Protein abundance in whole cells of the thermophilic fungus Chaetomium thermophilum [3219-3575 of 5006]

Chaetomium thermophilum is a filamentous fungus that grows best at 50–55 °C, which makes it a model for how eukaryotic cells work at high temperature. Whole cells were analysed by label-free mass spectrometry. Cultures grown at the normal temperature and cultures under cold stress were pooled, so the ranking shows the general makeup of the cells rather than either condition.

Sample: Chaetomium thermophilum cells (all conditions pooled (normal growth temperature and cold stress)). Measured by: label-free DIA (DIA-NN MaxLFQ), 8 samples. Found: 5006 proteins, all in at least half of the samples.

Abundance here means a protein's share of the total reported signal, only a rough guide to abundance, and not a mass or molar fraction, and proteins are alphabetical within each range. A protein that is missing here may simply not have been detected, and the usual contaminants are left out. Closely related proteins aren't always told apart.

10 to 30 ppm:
Gene name,Name
ASK1,DASH complex subunit ASK1
cnxH,Molybdopterin synthase catalytic subunit
CTHT_0000580,FAD-binding PCMH-type domain-containing protein
CTHT_0000960,Iron-sulfur assembly protein 1
CTHT_0001630,J domain-containing protein
CTHT_0001710,Large ribosomal subunit protein bL32m
CTHT_0001950,Putative calcium ion binding protein
CTHT_0001990,Acid phosphatase-like protein
CTHT_0002040,Serine/threonine-protein phosphatase
CTHT_0002170,PSP1 C-terminal domain-containing protein
CTHT_0002230,Putative nicotinamide riboside protein
CTHT_0002570,Vacuolar protein sorting-associated protein 20-like protein
CTHT_0002650,Putative cyclophilin protein
CTHT_0002670,Uncharacterized protein
CTHT_0002820,Major facilitator superfamily (MFS) profile domain-containing protein
CTHT_0003210,UDP-N-acetylglucosamine transporter-like protein
CTHT_0003460,Transcription initiation factor IIF subunit beta
CTHT_0003630,Major facilitator superfamily (MFS) profile domain-containing protein
CTHT_0003860,Putative FAD binding protein
CTHT_0003900,von Willebrand domain-containing protein
CTHT_0003990,"glucan endo-1,3-beta-D-glucosidase"
CTHT_0004100,Xylanolytic transcriptional activator regulatory domain-containing protein
CTHT_0004530,Putative transporter protein
CTHT_0004550,Short-chain dehydrogenase/reductase-like protein
CTHT_0004690,Mitochondrial carrier protein (Pet8)-like protein
CTHT_0004730,Pirin-like protein
CTHT_0004840,Histone deacetylase
CTHT_0004870,Uncharacterized protein
CTHT_0004920,Peroxisomal membrane protein PEX14
CTHT_0004970,HbrB-like protein
CTHT_0005230,Uncharacterized protein
CTHT_0005410,Uncharacterized protein
CTHT_0005990,Ribonuclease III-like protein
CTHT_0006410,DUF2470 domain-containing protein
CTHT_0006430,Elongin-C
CTHT_0006760,Peptidase S54 rhomboid domain-containing protein
CTHT_0006800,Transcription initiation factor TFIID subunit 13
CTHT_0007110,"Alpha-1,3/1,6-mannosyltransferase ALG2"
CTHT_0007190,Spt20-like SEP domain-containing protein
CTHT_0007220,Uncharacterized protein
CTHT_0007460,Putative centromeric DNA binding protein
CTHT_0007490,protein-ribulosamine 3-kinase
CTHT_0008060,C2 NT-type domain-containing protein
CTHT_0008110,Ser/thr protein phosphatase family-like protein
CTHT_0008120,Putative pre-mRNA splicing protein
CTHT_0008280,SPX domain-containing protein
CTHT_0008600,WW domain-containing protein
CTHT_0008780,Regulator of V-ATPase-like protein
CTHT_0008890,TATA element modulatory factor 1 TATA binding domain-containing protein
CTHT_0008940,SET domain-containing protein
CTHT_0009100,Disulfide oxidoreductase-like protein
CTHT_0009180,ER membrane protein complex subunit 3
CTHT_0009220,Uncharacterized protein
CTHT_0009320,C2H2-type domain-containing protein
CTHT_0009510,Uncharacterized protein
CTHT_0009630,Golgi SNAP receptor complex member 1
CTHT_0009770,DNA repair protein RAD51 homolog
CTHT_0009930,Protein transport protein SFT2
CTHT_0010430,beta-glucosidase
CTHT_0010730,Uncharacterized protein
CTHT_0011010,Uncharacterized protein
CTHT_0011330,tRNA-specific adenosine deaminase-like protein
CTHT_0011440,Xylosidase-like protein
CTHT_0011500,t-SNARE coiled-coil homology domain-containing protein
CTHT_0011720,Protein kinase domain-containing protein
CTHT_0011780,Pre-mRNA-splicing factor SLU7
CTHT_0011940,Putative complex I protein
CTHT_0012110,diacylglycerol cholinephosphotransferase
CTHT_0012240,tRNA(Phe) 7-[(3-amino-3-carboxypropyl)-4-demethylwyosine(37)-N(4)]-methyltransferase
CTHT_0012750,2-dehydropantoate 2-reductase-like protein
CTHT_0012860,MADS-box domain-containing protein
CTHT_0012900,chitinase
CTHT_0013100,Exosome complex protein
CTHT_0013400,Cytochrome c oxidase assembly protein
CTHT_0013580,GRIP domain-containing protein
CTHT_0013700,Uncharacterized protein
CTHT_0014360,NAD(P)-binding domain-containing protein
CTHT_0015200,Bromo domain-containing protein
CTHT_0015300,Putative heme binding protein
CTHT_0015410,Uncharacterized protein
CTHT_0015590,Uncharacterized protein
CTHT_0015780,Zn(2)-C6 fungal-type domain-containing protein
CTHT_0016100,Phenol 2-monooxygenase-like protein
CTHT_0016120,Polynucleotide 5'-hydroxyl-kinase GRC3
CTHT_0016270,Carrier protein (Ymc1)-like protein
CTHT_0016340,Kinetochore protein
CTHT_0016650,Flap endonuclease 1
CTHT_0016720,Allantoinase-like protein
CTHT_0017160,Thiamine thiazole synthase
CTHT_0017590,"1,3-beta-glucan synthase"
CTHT_0017870,DUF1748-domain-containing protein
CTHT_0018210,Gylcosyl hydrolase 115 C-terminal domain-containing protein
CTHT_0018220,Kinesin-like protein
CTHT_0018360,Uncharacterized protein
CTHT_0018540,Uncharacterized protein
CTHT_0018900,Epidermal growth factor receptor-like transmembrane-juxtamembrane segment domain-containing protein
CTHT_0018950,"Cytochrome c oxidase assembly protein COX20, mitochondrial"
CTHT_0019960,NmrA-like domain-containing protein
CTHT_0020750,Carboxylic ester hydrolase
CTHT_0020870,ABM domain-containing protein
CTHT_0021080,C2H2-type domain-containing protein
CTHT_0021160,Nonribosomal peptide synthase-like protein
CTHT_0021650,DUF1308 domain-containing protein
CTHT_0021920,Probable dipeptidyl-aminopeptidase B
CTHT_0022220,"3',5'-cyclic-nucleotide phosphodiesterase-like protein"
CTHT_0022880,Hydroxyacyl-thioester dehydratase-like protein
CTHT_0023080,WHIM1 domain-containing protein
CTHT_0023110,Nonsense-mediated mRNA decay factor
CTHT_0023390,Uncharacterized protein
CTHT_0024370,Pre-mRNA-splicing factor 18
CTHT_0024580,Uncharacterized protein
CTHT_0024660,Pinin/SDK/MemA protein domain-containing protein
CTHT_0025130,Dihydrofolate reductase
CTHT_0025160,WW domain-containing protein
CTHT_0025260,Uncharacterized protein
CTHT_0025380,SET domain-containing protein
CTHT_0025480,LPXTG-motif cell wall anchor domain protein
CTHT_0025640,Uncharacterized protein
CTHT_0025760,"Histone-lysine N-methyltransferase, H3 lysine-36 specific"
CTHT_0025870,Uncharacterized protein
CTHT_0026040,Peptide hydrolase
CTHT_0026050,Uncharacterized protein
CTHT_0026060,Uncharacterized protein
CTHT_0026240,WD40 domain-containing protein
CTHT_0026270,Putative phosphoinositide binding protein
CTHT_0026340,Uncharacterized protein
CTHT_0026410,CCHC-type domain-containing protein
CTHT_0026430,Phosphodiesterase
CTHT_0026520,Putative specific RNA polymerase II transcription factor
CTHT_0026590,Adenosine deaminase-like protein
CTHT_0026740,"Histone-lysine N-methyltransferase, H3 lysine-79 specific"
CTHT_0026840,Putative anaphase spindle elongation protein
CTHT_0027370,Spliceosomal protein DIB1
CTHT_0027380,tRNA-splicing endonuclease subunit Sen15 domain-containing protein
CTHT_0027460,SAM-dependent MTase RsmB/NOP-type domain-containing protein
CTHT_0027700,CDP-diacylglycerol--glycerol-3-phosphate 3-phosphatidyltransferase
CTHT_0027900,Uncharacterized protein
CTHT_0027930,t-SNARE affecting a late Golgi compartment protein 1
CTHT_0028100,Cation-transporting ATPase
CTHT_0028230,Putative cleft lip and palate protein
CTHT_0028380,Chromo domain-containing protein
CTHT_0028630,ubiquitinyl hydrolase 1
CTHT_0028770,Uncharacterized protein
CTHT_0029250,Methyltransferase domain-containing protein
CTHT_0029370,Zn(2)-C6 fungal-type domain-containing protein
CTHT_0030430,JmjC domain-containing protein
CTHT_0030730,Uncharacterized protein
CTHT_0030760,non-specific serine/threonine protein kinase
CTHT_0031260,Stress response protein NST1
CTHT_0031270,Putative GTP binding protein
CTHT_0032390,Serine/threonine-protein phosphatase
CTHT_0032690,Putative golgi transport protein
CTHT_0032840,Plasma membrane channel protein
CTHT_0032940,Zn(2)-C6 fungal-type domain-containing protein
CTHT_0033010,Putative molybdenum ion binding protein
CTHT_0033370,"Lon protease homolog 2, peroxisomal"
CTHT_0033760,"L-2-hydroxyglutarate dehydrogenase, mitochondrial"
CTHT_0033960,Mannan polymerase II complex ANP1 subunit-like protein
CTHT_0034030,DUF1237 domain-containing protein
CTHT_0034200,DNA mismatch repair protein pms1-like protein
CTHT_0034290,Uncharacterized protein
CTHT_0034630,Exocyst complex component EXO84
CTHT_0034830,Uncharacterized protein
CTHT_0034850,Vacuolar import and degradation protein
CTHT_0035580,Exopolyphosphatase-like protein
CTHT_0035640,RNA helicase
CTHT_0035720,Carboxypeptidase-like protein
CTHT_0035990,Trafficking protein particle complex subunit 12
CTHT_0036180,H/ACA ribonucleoprotein complex non-core subunit NAF1
CTHT_0036280,Uncharacterized protein
CTHT_0036370,NADH:flavin oxidoreductase/NADH oxidase N-terminal domain-containing protein
CTHT_0036510,DNA damage-binding protein 1
CTHT_0036980,Uncharacterized protein
CTHT_0037470,Magnesium-dependent phosphatase-like protein
CTHT_0037690,STAS domain-containing protein
CTHT_0038040,Histone deacetylase-like protein
CTHT_0038150,B30.2/SPRY domain-containing protein
CTHT_0039060,Uncharacterized protein
CTHT_0039190,Uncharacterized protein
CTHT_0039540,Putative ABC transporter protein
CTHT_0039850,Serine-type endopeptidase-like protein
CTHT_0040160,Zn(2)-C6 fungal-type domain-containing protein
CTHT_0040760,Uncharacterized protein
CTHT_0041120,Pyrroloquinoline quinone-dependent pyranose dehydrogenase beta-propeller domain-containing protein
CTHT_0041140,G-patch domain-containing protein
CTHT_0041390,Zn(2)-C6 fungal-type domain-containing protein
CTHT_0041640,Peptidase M20 dimerisation domain-containing protein
CTHT_0042010,Uncharacterized protein
CTHT_0042060,VOC domain-containing protein
CTHT_0042140,Uncharacterized protein
CTHT_0042190,J domain-containing protein
CTHT_0042250,glycerol kinase
CTHT_0042280,Protein farnesyltransferase subunit beta
CTHT_0042490,Uncharacterized protein
CTHT_0042740,DUF676 domain-containing protein
CTHT_0042780,Golgi apparatus membrane protein TVP18
CTHT_0042820,Cell division control protein
CTHT_0042880,Protein kinase domain-containing protein
CTHT_0042900,Calcium-transporting ATPase
CTHT_0043170,Putative RNA polymerase II transcription factor
CTHT_0043240,Calmodulin
CTHT_0043270,Protein Zds1 C-terminal domain-containing protein
CTHT_0043480,Uncharacterized protein
CTHT_0043830,Coiled-coil domain-containing protein 174
CTHT_0043990,Mitochondrial Rho GTPase
CTHT_0044090,Ataxin-10 homolog
CTHT_0044580,Uncharacterized protein
CTHT_0044710,Amine oxidase
CTHT_0044720,RNA polymerase II transcription factor B subunit 2
CTHT_0045120,SWR1-complex protein 4
CTHT_0045550,Phosphoglycerate mutase-like protein
CTHT_0046000,Phospholipase D1
CTHT_0046340,Ureidoglycolate hydrolase-like protein
CTHT_0046390,Uncharacterized protein
CTHT_0046690,polynucleotide adenylyltransferase
CTHT_0046740,Putative FAD binding protein
CTHT_0047170,Transcription initiation factor TFIID subunit 8
CTHT_0047370,Ribonuclease H
CTHT_0047440,protein-ribulosamine 3-kinase
CTHT_0047770,Pantetheine-phosphate adenylyltransferase-like protein
CTHT_0048230,Cysteine protease
CTHT_0048270,Uncharacterized protein
CTHT_0048480,UROS (Uroporphyrinogen-III cosynthetase)-like protein
CTHT_0048790,F-box domain-containing protein
CTHT_0048980,DNA repair and recombination protein RAD54-like protein
CTHT_0049730,CENP-V/GFA domain-containing protein
CTHT_0050480,GTP cyclohydrolase 1
CTHT_0050920,histidine kinase
CTHT_0051210,NIMA interactive protein
CTHT_0051580,Reductase-like protein
CTHT_0051960,MICOS complex subunit MIC12
CTHT_0052220,Putative complex I protein
CTHT_0052330,Neutral ceramidase
CTHT_0052680,Zn(2)-C6 fungal-type domain-containing protein
CTHT_0053050,Zinc finger domain-containing protein
CTHT_0053300,Putative UPF0507 protein
CTHT_0053790,HMG box domain-containing protein
CTHT_0054490,RRM domain-containing protein
CTHT_0054970,Uncharacterized protein
CTHT_0054980,Clavaminate synthase-like protein
CTHT_0055120,Uncharacterized protein
CTHT_0055990,Ribosome biogenesis protein SLX9
CTHT_0056090,DUF1772 domain-containing protein
CTHT_0056310,Phospholipase C-like protein
CTHT_0056350,Fms interacting protein
CTHT_0056410,Complex III subunit 9
CTHT_0056430,Putative mitochondrial chaperone protein
CTHT_0056500,Endosomal/vacuolar adapter protein YPT35
CTHT_0056720,EXS domain-containing protein
CTHT_0056780,Serine/threonine-protein phosphatase 2A activator
CTHT_0057320,Complex 1 LYR protein domain-containing protein
CTHT_0057530,"Alpha-1,3-glucosyltransferase"
CTHT_0057660,Mediator of RNA polymerase II transcription subunit 14
CTHT_0057810,Cytidine deaminase
CTHT_0057890,RRM domain-containing protein
CTHT_0057910,"Alpha-1,6-mannosyltransferase-like protein"
CTHT_0058250,Uncharacterized protein
CTHT_0058270,DUF7624 domain-containing protein
CTHT_0058340,L-arabinitol 4-dehydrogenase
CTHT_0058580,Uncharacterized protein
CTHT_0058980,DUF155 domain-containing protein
CTHT_0059130,Putative bud site selection protein
CTHT_0059840,ABM domain-containing protein
CTHT_0059970,Trafficking protein particle complex II-specific subunit 65 IgD3 domain-containing protein
CTHT_0060040,WH2 domain-containing protein
CTHT_0060170,Uncharacterized protein
CTHT_0060200,Uncharacterized protein
CTHT_0060250,Putative carbohydrate transmembrane transporter protein
CTHT_0060490,Putative vesicle transport V-snare protein
CTHT_0060560,Urease
CTHT_0060590,Putative zinc/cadmium resistance protein
CTHT_0060770,DUF3835 domain-containing protein
CTHT_0060950,Monooxygenase-like protein
CTHT_0061200,Mitochondrial import inner membrane translocase subunit TIM22
CTHT_0061220,Protein-serine/threonine kinase
CTHT_0061670,Protein MAK16
CTHT_0061750,Putative peptide chain release factor
CTHT_0061830,non-specific serine/threonine protein kinase
CTHT_0061860,GTPase activator-like protein
CTHT_0062180,Glutaminase-like protein
CTHT_0062220,PIN domain-containing protein
CTHT_0062370,Uncharacterized protein
CTHT_0062530,Putative microtubule motor protein
CTHT_0062970,ABC1 atypical kinase-like domain-containing protein
CTHT_0063360,Polyamine oxidase-like protein
CTHT_0063370,Autophagy-related protein 2
CTHT_0063770,Sphingolipid delta(4)-desaturase
CTHT_0064380,Uncharacterized protein
CTHT_0064730,DNA repair protein Rad26
CTHT_0064790,Siroheme synthase
CTHT_0064820,Transcription factor SWI6
CTHT_0064910,Copper homeostasis protein cutC homolog
CTHT_0065000,Ino eighty subunit 1
CTHT_0065180,Chromatin assembly factor 1 subunit A dimerization domain-containing protein
CTHT_0065230,UBA domain-containing protein
CTHT_0065330,Uncharacterized protein
CTHT_0065420,Uncharacterized protein
CTHT_0066080,Uncharacterized protein
CTHT_0066420,Uncharacterized protein
CTHT_0066460,Uncharacterized protein
CTHT_0066650,Phospholipase/carboxylesterase/thioesterase domain-containing protein
CTHT_0066690,AP-3 complex subunit delta
CTHT_0066740,tRNA N(3)-methylcytidine methyltransferase
CTHT_0066750,Putative SAC3 family protein
CTHT_0066880,AB hydrolase-1 domain-containing protein
CTHT_0067750,Association with the SNF1 complex (ASC) domain-containing protein
CTHT_0067770,Zinc finger domain-containing protein
CTHT_0067920,Tgf beta receptor associated protein 1-like protein
CTHT_0068000,Nicotinamide N-methyltransferase-like protein
CTHT_0068140,Endosomal spry domain-containing protein
CTHT_0068250,Peptide hydrolase
CTHT_0068380,DNA primase large subunit
CTHT_0068410,Acyltransferase-like protein
CTHT_0068790,Elongator complex protein 3
CTHT_0068850,BAG domain-containing protein
CTHT_0069350,PHD-type domain-containing protein
CTHT_0069580,tRNA dimethylallyltransferase
CTHT_0069620,Putative sequence-specific DNA binding protein
CTHT_0069860,CHY-type domain-containing protein
CTHT_0069870,DNA 3'-5' helicase
CTHT_0069970,3-phytase
CTHT_0069980,Glutathione S-transferase-like protein
CTHT_0070270,Uncharacterized protein
CTHT_0070440,Uncharacterized protein
CTHT_0070490,Voltage-gated chloride channel-like protein
CTHT_0070750,triacylglycerol lipase
CTHT_0070780,GPI inositol-deacylase winged helix domain-containing protein
CTHT_0070810,Peptidyl-prolyl cis-trans isomerase-like 2
CTHT_0071120,Aminoglycoside phosphotransferase domain-containing protein
CTHT_0071310,Integral membrane protein
CTHT_0072390,DUF4604 domain-containing protein
CTHT_0072610,Putative allantoate protein
CTHT_0072660,Putative WD repeat protein
CTHT_0073150,GTPase-activating protein (GAP)-like protein
CTHT_0073240,SWI5-dependent HO expression protein 3
CTHT_0073680,SPRY domain-containing protein
CTHT_0073770,Kinesin motor domain-containing protein
CTHT_0074100,Xylanolytic transcriptional activator regulatory domain-containing protein
CTHT_0074280,Uncharacterized protein
CTHT_0074400,Uncharacterized protein
CTHT_0074530,WW domain-containing protein
CTHT_0074590,Uncharacterized protein
CTHT_0074600,Oligopeptide transporter protein
CTHT_0074630,Uncharacterized protein
CTHT_m000270,NADH-ubiquinone oxidoreductase chain 2
DAD1,DASH complex subunit DAD1
GET1,Protein GET1
GLE1,mRNA export factor GLE1
IPI1,Pre-rRNA-processing protein IPI1
MDM12,Mitochondrial distribution and morphology protein 12
MED10,Mediator of RNA polymerase II transcription subunit 10
MED4,Mediator of RNA polymerase II transcription subunit 4
MED6,Mediator of RNA polymerase II transcription subunit 6
MRE11,Double-strand break repair protein MRE11
PAN3,PAN2-PAN3 deadenylation complex subunit PAN3
SPC19,DASH complex subunit SPC19
URM1,Ubiquitin-related modifier 1